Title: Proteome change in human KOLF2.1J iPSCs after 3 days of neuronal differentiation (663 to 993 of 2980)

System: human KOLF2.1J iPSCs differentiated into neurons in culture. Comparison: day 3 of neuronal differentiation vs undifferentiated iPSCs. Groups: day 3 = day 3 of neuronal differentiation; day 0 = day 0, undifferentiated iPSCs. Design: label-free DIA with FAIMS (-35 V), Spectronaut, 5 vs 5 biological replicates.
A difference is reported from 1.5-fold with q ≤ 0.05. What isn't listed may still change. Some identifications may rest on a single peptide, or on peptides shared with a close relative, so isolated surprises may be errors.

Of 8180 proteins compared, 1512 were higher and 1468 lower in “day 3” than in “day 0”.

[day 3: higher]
• CBFA2T2 – Protein CBFA2T2  4.8-fold, 5/5 agree
• CPEB3 – Cytoplasmic polyadenylation element-binding protein 3  4.7-fold, 5/5 agree
• RAB9B – Ras-related protein Rab-9B  4.7-fold, 5/5 agree
• NCAN – Neurocan core protein  4.7-fold, 5/5 agree
• GREB1 – Protein GREB1  4.7-fold, 5/5 agree
• KCNB2 – Potassium voltage-gated channel subfamily B member 2  4.7-fold, 5/5 agree
• INTU – Protein inturned  4.7-fold, 5/5 agree
• EPB41L4A – Band 4.1-like protein 4A  4.6-fold, 5/5 agree
• LRCH1 – Leucine-rich repeat and calponin homology domain-containing protein 1  4.6-fold, 5/5 agree
• SKI – Ski oncogene  4.6-fold, 5/5 agree
• CA4 – Carbonic anhydrase 4  4.6-fold, 5/5 agree
• NRCAM – Neuronal cell adhesion molecule  4.5-fold, 5/5 agree
• HSPA4L – Heat shock 70 kDa protein 4L  4.5-fold, 5/5 agree
• MYO18A – Unconventional myosin-XVIIIa  4.5-fold, 5/5 agree
• DGKA – Diacylglycerol kinase alpha  4.5-fold, 5/5 agree
• SLC8A2 – Sodium/calcium exchanger 2  4.5-fold, 5/5 agree
• ATL1 – Atlastin-1  4.5-fold, 5/5 agree
• SNX30 – Sorting nexin-30  4.5-fold, 5/5 agree
• PITPNM2 – Membrane-associated phosphatidylinositol transfer protein 2  4.5-fold, 5/5 agree
• ST8SIA3 – Alpha-N-acetylneuraminate alpha-2,8-sialyltransferase ST8SIA3  4.5-fold, 5/5 agree
• CHD3 – Chromodomain-helicase-DNA-binding protein 3  4.5-fold, 5/5 agree
• PLCH2 – 1-phosphatidylinositol 4,5-bisphosphate phosphodiesterase eta-2  4.5-fold, 5/5 agree
• MEF2C – Myocyte-specific enhancer factor 2C  4.4-fold, 5/5 agree
• SGCB – Beta-sarcoglycan  4.4-fold, 5/5 agree
• PFKFB4 – 6-phosphofructo-2-kinase/fructose-2,6-bisphosphatase 4  4.4-fold, 5/5 agree
• HECTD4 – HECT domain E3 ubiquitin protein ligase 4  4.4-fold, 5/5 agree
• GPATCH11 – G patch domain-containing protein 11  4.4-fold, 5/5 agree
• PPP1R9B – Neurabin-2  4.3-fold, 5/5 agree
• DCXR – L-xylulose reductase  4.3-fold, 5/5 agree
• PBK – Lymphokine-activated killer T-cell-originated protein kinase  4.3-fold, 5/5 agree
• MLLT3 – Protein AF-9  4.3-fold, 5/5 agree
• KDM4B – Lysine-specific demethylase 4B  4.3-fold, 5/5 agree
• KDM1B – Lysine-specific histone demethylase 2  4.3-fold, 5/5 agree
• CADM1 – Cell adhesion molecule 1  4.3-fold, 5/5 agree
• TGFBR1 – TGF-beta receptor type-1  4.3-fold, 5/5 agree
• GRM2 – Metabotropic glutamate receptor 2  4.3-fold, 5/5 agree
• BHMT – Betaine--homocysteine S-methyltransferase 1  4.3-fold, 3/3 agree
• GPCPD1 – Glycerophosphocholine phosphodiesterase GPCPD1  4.3-fold, 5/5 agree
• L1CAM – Neural cell adhesion molecule L1  4.3-fold, 5/5 agree
• H1-10 – Histone H1.10  4.3-fold, 5/5 agree
• CD248 – Endosialin  4.2-fold, 5/5 agree
• TSPAN13 – Tetraspanin-13  4.2-fold, 5/5 agree
• PEX5L – PEX5-related protein  4.2-fold, 5/5 agree
• SLC25A20 – Mitochondrial carnitine/acylcarnitine carrier protein  4.2-fold, 5/5 agree
• BEND5 – BEN domain-containing protein 5  4.2-fold, 5/5 agree
• BAIAP2 – BAR/IMD domain-containing adapter protein 2  4.2-fold, 5/5 agree
• APMAP – Adipocyte plasma membrane-associated protein  4.2-fold, 5/5 agree
• RIT1 – GTP-binding protein Rit1  4.2-fold, 4/4 agree
• CAMKV – CaM kinase-like vesicle-associated protein  4.2-fold, 5/5 agree
• B4DLN1 – Mitochondrial dicarboxylate carrier  4.2-fold, 5/5 agree
• FLRT2 – Leucine-rich repeat transmembrane protein FLRT2  4.2-fold, 5/5 agree
• RHOBTB3 – Rho-related BTB domain-containing protein 3  4.2-fold, 5/5 agree
• ARHGAP28 – Rho GTPase-activating protein 28  4.1-fold, 5/5 agree
• EPM2AIP1 – EPM2A-interacting protein 1  4.1-fold, 5/5 agree
• NKAIN1 – Sodium/potassium-transporting ATPase subunit beta-1-interacting protein 1  4.1-fold, 5/5 agree
• GPR50 – Melatonin-related receptor  4.1-fold, 5/5 agree
• CHST8 – Carbohydrate sulfotransferase 8  4.1-fold, 5/5 agree
• TRIM3 – Tripartite motif-containing protein 3  4.1-fold, 5/5 agree
• SH3BGRL3 – SH3 domain-binding glutamic acid-rich-like protein 3  4.1-fold, 5/5 agree
• NFATC4 – Nuclear factor of activated T-cells, cytoplasmic 4  4.1-fold, 5/5 agree
• TMEM120B – Transmembrane protein 120B  4-fold, 5/5 agree
• CD55 – Complement decay-accelerating factor  4-fold, 5/5 agree
• WRNIP1 – ATPase WRNIP1  4-fold, 5/5 agree
• ANKRD13A – Ankyrin repeat domain-containing protein 13A  4-fold, 5/5 agree
• MTCL2 – Microtubule cross-linking factor 2  4-fold, 5/5 agree
• TMEFF1 – Tomoregulin-1  4-fold, 5/5 agree
• ABAT – 4-aminobutyrate aminotransferase, mitochondrial  4-fold, 5/5 agree
• STXBP1 – Syntaxin-binding protein 1  4-fold, 5/5 agree
• NGFR – Tumor necrosis factor receptor superfamily member 16  4-fold, 5/5 agree
• NNT – NAD(P) transhydrogenase, mitochondrial  4-fold, 5/5 agree
• NATD1 – Protein NATD1  4-fold, 5/5 agree
• FKBP9 – Peptidyl-prolyl cis-trans isomerase FKBP9  3.9-fold, 5/5 agree
• IDH2 – Isocitrate dehydrogenase [NADP], mitochondrial  3.9-fold, 5/5 agree
• H3-2  3.9-fold, 4/5 agree
• RANBP6 – Ran-binding protein 6  3.9-fold, 5/5 agree
• CORO2B – Coronin-2B  3.9-fold, 5/5 agree
• BAZ2B – Bromodomain adjacent to zinc finger domain protein 2B  3.9-fold, 5/5 agree
• CDC42EP4 – Cdc42 effector protein 4  3.9-fold, 5/5 agree
• TBC1D2B – TBC1 domain family member 2B  3.9-fold, 5/5 agree
• ATAT1 – Alpha-tubulin N-acetyltransferase 1  3.9-fold, 5/5 agree
• PREX1 – Phosphatidylinositol 3,4,5-trisphosphate-dependent Rac exchanger 1 protein  3.9-fold, 5/5 agree
• RBP1 – Retinol-binding protein 1  3.9-fold, 5/5 agree
• ITPRID2 – Protein ITPRID2  3.8-fold, 5/5 agree
• FIGN – Fidgetin  3.8-fold, 5/5 agree
• MPP7 – MAGUK p55 subfamily member 7  3.8-fold, 5/5 agree
• ARHGAP10 – Rho GTPase-activating protein 10  3.8-fold, 5/5 agree
• GNS – N-acetylglucosamine-6-sulfatase  3.8-fold, 5/5 agree
• CEP120 – Centrosomal protein of 120 kDa  3.8-fold, 4/4 agree
• MSANTD7 – Myb/SANT-like DNA-binding domain-containing protein 7  3.8-fold, 5/5 agree
• KCTD17 – BTB/POZ domain-containing protein KCTD17  3.8-fold, 5/5 agree
• IGDCC3 – Immunoglobulin superfamily DCC subclass member 3  3.8-fold, 5/5 agree
• COMMD2 – COMM domain-containing protein 2  3.8-fold, 5/5 agree
• EPB41 – Protein 4.1  3.8-fold, 5/5 agree
• SDSL – Serine dehydratase-like  3.7-fold, 5/5 agree
• SCRN1 – Secernin-1  3.7-fold, 5/5 agree
• CBR4 – 3-oxoacyl-[acyl-carrier-protein] reductase  3.7-fold, 5/5 agree
• CPS1 – Carbamoyl-phosphate synthase [ammonia], mitochondrial  3.7-fold, 5/5 agree
• WDR47 – WD repeat-containing protein 47  3.7-fold, 5/5 agree
• FYTTD1 – UAP56-interacting factor  3.7-fold, 5/5 agree
• ACADS – Short-chain specific acyl-CoA dehydrogenase, mitochondrial  3.7-fold, 5/5 agree
• GDI1 – Rab GDP dissociation inhibitor alpha  3.7-fold, 5/5 agree
• P4HA2 – Prolyl 4-hydroxylase subunit alpha-2  3.7-fold, 5/5 agree
• SNX29 – Sorting nexin-29  3.7-fold, 5/5 agree
• ARHGAP32 – Rho GTPase-activating protein 32  3.6-fold, 5/5 agree
• SOAT1 – Sterol O-acyltransferase 1  3.6-fold, 5/5 agree
• PLXNA1 – Plexin-A1  3.6-fold, 5/5 agree
• NEK7 – Serine/threonine-protein kinase Nek7  3.6-fold, 5/5 agree
• GPRIN1 – G protein-regulated inducer of neurite outgrowth 1  3.6-fold, 5/5 agree
• CDH2 – Cadherin-2  3.6-fold, 5/5 agree
• MAPK8IP3 – C-Jun-amino-terminal kinase-interacting protein 3  3.6-fold, 5/5 agree
• MDGA1 – MAM domain-containing glycosylphosphatidylinositol anchor protein 1  3.6-fold, 5/5 agree
• CAMK2D – Calcium/calmodulin-dependent protein kinase type II subunit delta  3.6-fold, 5/5 agree
• SESN3 – Sestrin-3  3.6-fold, 5/5 agree
• BCORL1 – BCL-6 corepressor-like protein 1  3.6-fold, 5/5 agree
• CRACD – Capping protein-inhibiting regulator of actin dynamics  3.6-fold, 5/5 agree
• MAPT – Microtubule-associated protein  3.6-fold, 5/5 agree
• NEFM – Neurofilament medium polypeptide  3.6-fold, 5/5 agree
• KLHL24 – Kelch-like protein 24  3.6-fold, 5/5 agree
• OLFML2B – Olfactomedin-like protein 2B  3.5-fold, 5/5 agree
• PPP1R17 – Protein phosphatase 1 regulatory subunit 17  3.5-fold, 5/5 agree
• CYB5R4 – Cytochrome b5 reductase 4  3.5-fold, 5/5 agree
• PHF2 – Lysine-specific demethylase PHF2  3.5-fold, 5/5 agree
• MACROH2A2 – Core histone macro-H2A.2  3.5-fold, 5/5 agree
• CBX8 – Chromobox protein homolog 8  3.5-fold, 5/5 agree
• PC – Pyruvate carboxylase, mitochondrial  3.5-fold, 5/5 agree
• PAM16 – Coronin  3.5-fold, 5/5 agree
• RAB4B – Ras-related protein Rab-4B  3.5-fold, 5/5 agree
• WFIKKN1 – WAP, Kazal, immunoglobulin, Kunitz and NTR domain-containing protein 1  3.4-fold, 5/5 agree
• TUSC3 – Dolichyl-diphosphooligosaccharide--protein glycosyltransferase subunit TUSC3  3.4-fold, 5/5 agree
• ROR2 – Tyrosine-protein kinase transmembrane receptor ROR2  3.4-fold, 5/5 agree
• ADAM22 – Disintegrin and metalloproteinase domain-containing protein 22  3.4-fold, 5/5 agree
• GPC1 – Glypican-1  3.4-fold, 5/5 agree
• FSD1L – FSD1-like protein  3.4-fold, 5/5 agree
• HMGN2/HMGN3 – Non-histone chromosomal protein HMG-17  3.4-fold, 5/5 agree
• GPM6B – Glycoprotein M6B  3.4-fold, 5/5 agree
• PTGFRN – Prostaglandin F2 receptor negative regulator  3.4-fold, 5/5 agree
• HSPA12A – Heat shock 70 kDa protein 12A  3.4-fold, 5/5 agree
• HIC2 – Hypermethylated in cancer 2 protein  3.4-fold, 5/5 agree
• PLPP7 – Inactive phospholipid phosphatase 7  3.4-fold, 4/4 agree
• KCTD21 – BTB/POZ domain-containing protein KCTD21  3.4-fold, 5/5 agree
• MANEA – Glycoprotein endo-alpha-1,2-mannosidase  3.4-fold, 5/5 agree
• H6PD – GDH/6PGL endoplasmic bifunctional protein  3.4-fold, 5/5 agree
• ENC1 – Ectoderm-neural cortex protein 1  3.3-fold, 5/5 agree
• WDTC1 – WD and tetratricopeptide repeats protein 1  3.3-fold, 5/5 agree
• FBLL1 – RNA 2'-O-methyltransferase FBLL1  3.3-fold, 5/5 agree
• ELMOD2 – ELMO domain-containing protein 2  3.3-fold, 5/5 agree
• GAP43 – Neuromodulin  3.3-fold, 5/5 agree
• MDK – Midkine  3.3-fold, 5/5 agree
• CTNND2 – Catenin delta-2  3.3-fold, 5/5 agree
• ATM – Serine-protein kinase ATM  3.3-fold, 5/5 agree
• BLMH – Bleomycin hydrolase  3.3-fold, 5/5 agree
• KAT6A – Histone acetyltransferase KAT6A  3.3-fold, 5/5 agree
• PCDH8 – Protocadherin-8  3.3-fold, 5/5 agree
• LNPEP – Leucyl-cystinyl aminopeptidase  3.3-fold, 5/5 agree
• TENM4 – Teneurin-4  3.3-fold, 5/5 agree
• MYO5C – Unconventional myosin-Vc  3.3-fold, 5/5 agree
• NAPA – Alpha-soluble NSF attachment protein  3.3-fold, 5/5 agree
• NAGLU – Alpha-N-acetylglucosaminidase  3.3-fold, 5/5 agree
• DDHD2 – Triacylglycerol hydrolase DDHD2  3.3-fold, 5/5 agree
• THUMPD2 – U6 snRNA (guanine-N(2))-methyltransferase THUMPD2  3.3-fold, 4/4 agree
• CEND1 – Cell cycle exit and neuronal differentiation protein 1  3.2-fold, 5/5 agree
• EPB41L5 – Band 4.1-like protein 5  3.2-fold, 5/5 agree
• AMOT – Angiomotin  3.2-fold, 5/5 agree
• LYSMD1 – LysM and putative peptidoglycan-binding domain-containing protein 1  3.2-fold, 5/5 agree
• DLGAP3 – Disks large-associated protein 3  3.2-fold, 5/5 agree

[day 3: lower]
• ORAI1 – Calcium release-activated calcium channel protein 1  3.9-fold, 4/4 agree
• RPS6KC1 – Ribosomal protein S6 kinase delta-1  3.9-fold, 5/5 agree
• NOL12 – Nucleolar protein 12  3.8-fold, 5/5 agree
• SIPA1L1 – Signal-induced proliferation-associated 1-like protein 1  3.8-fold, 5/5 agree
• ABLIM1 – Actin-binding LIM protein 1  3.8-fold, 4/4 agree
• JUP – Junction plakoglobin  3.8-fold, 5/5 agree
• DSP – Desmoplakin  3.8-fold, 5/5 agree
• SCG2 – Secretogranin-2  3.8-fold, 5/5 agree
• AMD1 – S-adenosylmethionine decarboxylase proenzyme  3.8-fold, 5/5 agree
• DPPA4 – Developmental pluripotency-associated protein 4  3.8-fold, 5/5 agree
• NAV2 – Neuron navigator 2  3.8-fold, 5/5 agree
• NR2C2AP – Nuclear receptor 2C2-associated protein  3.8-fold, 4/4 agree
• GLI2 – Zinc finger protein GLI2  3.8-fold, 4/4 agree
• S100PBP – S100P-binding protein  3.8-fold, 4/4 agree
• EHD4 – EH domain-containing protein 4  3.8-fold, 5/5 agree
• PAPSS2 – Bifunctional 3'-phosphoadenosine 5'-phosphosulfate synthase 2  3.8-fold, 5/5 agree
• TRIP10 – Thyroid hormone receptor interactor 10  3.7-fold, 5/5 agree
• GSDMD – Gasdermin-D  3.7-fold, 5/5 agree
• APLP2 – Amyloid beta precursor like protein 2  3.7-fold, 5/5 agree
• VWA1 – von Willebrand factor A domain-containing protein 1  3.7-fold, 5/5 agree
• SH2D5 – SH2 domain-containing protein 5  3.7-fold, 4/4 agree
• TPST2 – Protein-tyrosine sulfotransferase 2  3.7-fold, 5/5 agree
• PLSCR1 – Phospholipid scramblase 1  3.7-fold, 5/5 agree
• ABHD4 – (Lyso)-N-acylphosphatidylethanolamine lipase  3.7-fold, 4/4 agree
• PGAP6 – Post-GPI attachment to proteins factor 6  3.7-fold, 4/4 agree
• CDC20 – Cell division cycle protein 20 homolog  3.7-fold, 5/5 agree
• OCIAD2 – OCIA domain-containing protein 2  3.7-fold, 3/3 agree
• SEMA4D – Semaphorin-4D  3.7-fold, 5/5 agree
• CDC25A – M-phase inducer phosphatase 1  3.7-fold, 5/5 agree
• KRT19 – Keratin, type I cytoskeletal 19  3.7-fold, 5/5 agree
• FZD6 – Frizzled-6  3.7-fold, 3/3 agree
• ICA1 – Islet cell autoantigen 1  3.7-fold, 4/4 agree
• APBB2 – Amyloid beta precursor protein binding family B member 2  3.7-fold, 5/5 agree
• RIGI – Antiviral innate immune response receptor RIG-I  3.6-fold, 3/3 agree
• SPOCK3 – Testican-3  3.6-fold, 4/4 agree
• LASP1 – LIM and SH3 domain protein 1  3.6-fold, 5/5 agree
• SOCS2 – Suppressor of cytokine signaling 2  3.6-fold, 5/5 agree
• PARD6B – Partitioning defective 6 homolog beta  3.6-fold, 5/5 agree
• PTPN13 – Tyrosine-protein phosphatase non-receptor type 13  3.6-fold, 5/5 agree
• PDZD11 – PDZ domain-containing protein 11  3.6-fold, 4/4 agree
• TXLNG – Gamma-taxilin  3.6-fold, 5/5 agree
• LIAS – Lipoyl synthase, mitochondrial  3.6-fold, 4/4 agree
• GPRASP3 – G protein-coupled receptor associated sorting protein 3  3.6-fold, 5/5 agree
• TRIM56 – E3 ubiquitin-protein ligase TRIM56  3.5-fold, 5/5 agree
• SEPTIN10 – Septin-10  3.5-fold, 5/5 agree
• MTMR8 – Phosphatidylinositol-3,5-bisphosphate 3-phosphatase MTMR8  3.5-fold, 4/4 agree
• HDAC7 – Histone deacetylase 7  3.5-fold, 5/5 agree
• HMMR – Hyaluronan mediated motility receptor  3.5-fold, 5/5 agree
• AMER1 – APC membrane recruitment protein 1  3.5-fold, 5/5 agree
• PLS3 – Plastin-3  3.5-fold, 5/5 agree
• GPC4 – Glypican-4  3.5-fold, 5/5 agree
• USP44 – Ubiquitin carboxyl-terminal hydrolase 44  3.5-fold, 5/5 agree
• LCP1 – Plastin-2  3.5-fold, 3/3 agree
• DOHH – Deoxyhypusine hydroxylase  3.5-fold, 4/4 agree
• ANXA1 – Annexin A1  3.5-fold, 4/4 agree
• ZNF562 – Zinc finger protein 562  3.5-fold, 3/3 agree
• CAMSAP3 – Calmodulin-regulated spectrin-associated protein 3  3.4-fold, 5/5 agree
• SEMA3A – Semaphorin-3A  3.4-fold, 5/5 agree
• PIK3R2 – Phosphatidylinositol 3-kinase regulatory subunit beta  3.4-fold, 5/5 agree
• IQGAP2 – Ras GTPase-activating-like protein IQGAP2  3.4-fold, 5/5 agree
• GOLPH3L – Golgi phosphoprotein 3-like  3.4-fold, 5/5 agree
• APOBEC3C – DNA dC->dU-editing enzyme APOBEC-3C  3.4-fold, 5/5 agree
• SV2A – Synaptic vesicle glycoprotein 2A  3.4-fold, 5/5 agree
• ENPP1 – Ectonucleotide pyrophosphatase/phosphodiesterase family member 1  3.4-fold, 5/5 agree
• ITGA2 – Integrin alpha-2  3.3-fold, 5/5 agree
• AEN – Apoptosis-enhancing nuclease  3.3-fold, 5/5 agree
• SREBF1 – Sterol regulatory element-binding protein 1  3.3-fold, 5/5 agree
• FTH1 – Ferritin heavy chain  3.3-fold, 5/5 agree
• ARAP1 – Arf-GAP with Rho-GAP domain, ANK repeat and PH domain-containing protein 1  3.3-fold, 5/5 agree
• ARG1 – Arginase-1  3.3-fold, 4/4 agree
• CDH3 – Cadherin-3  3.3-fold, 5/5 agree
• ITPK1 – Inositol-tetrakisphosphate 1-kinase  3.3-fold, 5/5 agree
• HSPB1 – Heat shock protein beta-1  3.3-fold, 5/5 agree
• ALAS1 – 5-aminolevulinate synthase, non-specific, mitochondrial  3.2-fold, 5/5 agree
• NAT2 – Arylamine N-acetyltransferase 2  3.2-fold, 5/5 agree
• ELP4 – Elongator complex protein 4  3.2-fold, 3/3 agree
• PLCB3 – 1-phosphatidylinositol 4,5-bisphosphate phosphodiesterase beta-3  3.2-fold, 5/5 agree
• TMEM51 – Transmembrane protein 51  3.2-fold, 5/5 agree
• CXADR – Coxsackievirus and adenovirus receptor  3.2-fold, 5/5 agree
• NDFIP1 – NEDD4 family-interacting protein 1  3.2-fold, 5/5 agree
• PPP1R16B – Protein phosphatase 1 regulatory inhibitor subunit 16B  3.2-fold, 2/2 agree
• PLS1 – Plastin-1  3.2-fold, 5/5 agree
• VASN – Vasorin  3.2-fold, 4/4 agree
• NECTIN1 – Nectin-1  3.2-fold, 5/5 agree
• SERPINE2 – Glia-derived nexin  3.2-fold, 5/5 agree
• ZNF649 – Zinc finger protein 649  3.2-fold, 5/5 agree
• GOLM1 – Golgi membrane protein 1  3.2-fold, 5/5 agree
• KLF7 – Krueppel-like factor 7  3.2-fold, 4/4 agree
• SCAMP1 – Secretory carrier-associated membrane protein 1  3.2-fold, 5/5 agree
• GFPT2 – Glutamine--fructose-6-phosphate aminotransferase [isomerizing] 2  3.2-fold, 5/5 agree
• SMTN – Smoothelin  3.1-fold, 5/5 agree
• CBS – Cystathionine beta-synthase  3.1-fold, 5/5 agree
• CCNB2 – G2/mitotic-specific cyclin-B2  3.1-fold, 5/5 agree
• UCHL1 – Ubiquitin carboxyl-terminal hydrolase isozyme L1  3.1-fold, 5/5 agree
• STYX – Serine/threonine/tyrosine-interacting protein  3.1-fold, 5/5 agree
• PTTG1/PTTG2 – Securin  3.1-fold, 5/5 agree
• JMJD1C – Probable JmjC domain-containing histone demethylation protein 2C  3.1-fold, 5/5 agree
• NQO1 – NAD(P)H dehydrogenase [quinone] 1  3.1-fold, 5/5 agree
• CA2 – Carbonic anhydrase 2  3.1-fold, 5/5 agree
• SHANK2 – SH3 and multiple ankyrin repeat domains protein 2  3.1-fold, 5/5 agree
• GALNT7 – N-acetylgalactosaminyltransferase 7  3.1-fold, 5/5 agree
• TRIM9 – E3 ubiquitin-protein ligase TRIM9  3.1-fold, 5/5 agree
• RAD51AP1 – RAD51-associated protein 1  3.1-fold, 5/5 agree
• PICK1 – PRKCA-binding protein  3.1-fold, 5/5 agree
• MIS18A – Protein Mis18-alpha  3.1-fold, 5/5 agree
• ZNF329 – Zinc finger protein 329  3.1-fold, 3/3 agree
• SLC27A2 – Long-chain fatty acid transport protein 2  3.1-fold, 5/5 agree
• JARID2 – Protein Jumonji  3.1-fold, 5/5 agree
• ZDHHC20 – Palmitoyltransferase ZDHHC20  3.1-fold, 3/3 agree
• CLU – Clusterin  3-fold, 5/5 agree
• CASKIN2 – Caskin-2  3-fold, 5/5 agree
• HDAC8 – Histone deacetylase 8  3-fold, 5/5 agree
• SLC6A8 – Sodium- and chloride-dependent creatine transporter 1  3-fold, 5/5 agree
• CHMP2B – Charged multivesicular body protein 2b  3-fold, 3/3 agree
• HSPBP1 – Hsp70-binding protein 1  3-fold, 5/5 agree
• KRT18 – Keratin, type I cytoskeletal 18  3-fold, 5/5 agree
• GPC3 – Glypican-3  3-fold, 5/5 agree
• PDGFRB – Platelet-derived growth factor receptor beta  3-fold, 3/3 agree
• MME – Neprilysin  3-fold, 5/5 agree
• FOXO4 – Forkhead box protein O4  3-fold, 4/4 agree
• PCDHA12 – Protocadherin alpha-12  3-fold, 2/2 agree
• STK36 – Serine/threonine-protein kinase 36  3-fold, 2/2 agree
• FKBP11 – Peptidyl-prolyl cis-trans isomerase FKBP11  3-fold, 3/3 agree
• CDC42EP3 – Cdc42 effector protein 3  3-fold, 4/4 agree
• SPICE1 – Spindle and centriole-associated protein 1  3-fold, 4/4 agree
• PDLIM7 – PDZ and LIM domain protein 7  3-fold, 5/5 agree
• AEBP2 – Zinc finger protein AEBP2  3-fold, 5/5 agree
• B3GNT2 – N-acetyllactosaminide beta-1,3-N-acetylglucosaminyltransferase 2  3-fold, 3/3 agree
• HMGCS1 – Hydroxymethylglutaryl-CoA synthase, cytoplasmic  3-fold, 5/5 agree
• PLK1 – Serine/threonine-protein kinase PLK1  3-fold, 5/5 agree
• VCL – Vinculin  3-fold, 5/5 agree
• ARMCX1 – Armadillo repeat-containing X-linked protein 1  3-fold, 5/5 agree
• PTPN6 – Tyrosine-protein phosphatase non-receptor type 6  2.9-fold, 5/5 agree
• MYSM1 – Deubiquitinase MYSM1  2.9-fold, 5/5 agree
• FABP7 – Fatty acid-binding protein, brain  2.9-fold, 5/5 agree
• ZBTB44 – Zinc finger and BTB domain-containing protein 44  2.9-fold, 3/3 agree
• CXCL12 – Stromal cell-derived factor 1  2.9-fold, 5/5 agree
• DKK3 – Dickkopf-related protein 3  2.9-fold, 3/3 agree
• ZC3HAV1 – Zinc finger CCCH-type antiviral protein 1  2.9-fold, 5/5 agree
• ISG15 – Ubiquitin-like protein ISG15  2.9-fold, 5/5 agree
• ERF – ETS domain-containing transcription factor ERF  2.9-fold, 5/5 agree
• NHERF1 – Na(+)/H(+) exchange regulatory cofactor NHE-RF1  2.9-fold, 5/5 agree
• FCHSD1 – F-BAR and double SH3 domains protein 1  2.9-fold, 5/5 agree
• KRT8 – Keratin, type II cytoskeletal 8  2.9-fold, 5/5 agree
• THY1 – Thy-1 membrane glycoprotein  2.9-fold, 5/5 agree
• TAGLN – Transgelin  2.9-fold, 5/5 agree
• STAT6 – Signal transducer and activator of transcription 6  2.9-fold, 4/4 agree
• KPNA2 – Importin subunit alpha-1  2.9-fold, 5/5 agree
• USP36 – Ubiquitin carboxyl-terminal hydrolase 36  2.9-fold, 5/5 agree
• TTC27 – Tetratricopeptide repeat protein 27  2.9-fold, 5/5 agree
• RFWD3 – E3 ubiquitin-protein ligase RFWD3  2.9-fold, 5/5 agree
• SAMHD1 – Deoxynucleoside triphosphate triphosphohydrolase SAMHD1  2.9-fold, 5/5 agree
• SLC5A3 – Sodium/myo-inositol cotransporter  2.9-fold, 5/5 agree
• MYO1E – Unconventional myosin-Ie  2.9-fold, 5/5 agree
• DYSF – Dysferlin  2.9-fold, 5/5 agree
• MID1 – E3 ubiquitin-protein ligase Midline-1  2.9-fold, 5/5 agree
• FGD1 – FYVE, RhoGEF and PH domain-containing protein 1  2.9-fold, 5/5 agree
• AMMECR1 – Nuclear protein AMMECR1  2.9-fold, 5/5 agree
• RNF25 – E3 ubiquitin-protein ligase RNF25  2.8-fold, 5/5 agree
• PDE4DIP – Myomegalin  2.8-fold, 5/5 agree
• NPEPL1 – Probable aminopeptidase NPEPL1  2.8-fold, 5/5 agree
• ARMC6 – Armadillo repeat-containing protein 6  2.8-fold, 5/5 agree
• FAM83D – Protein FAM83D  2.8-fold, 5/5 agree
• ZNF239 – Zinc finger protein 239  2.8-fold, 3/3 agree
• CEP43 – Centrosomal protein 43  2.8-fold, 5/5 agree
• NBEAL2 – Neurobeachin-like protein 2  2.8-fold, 5/5 agree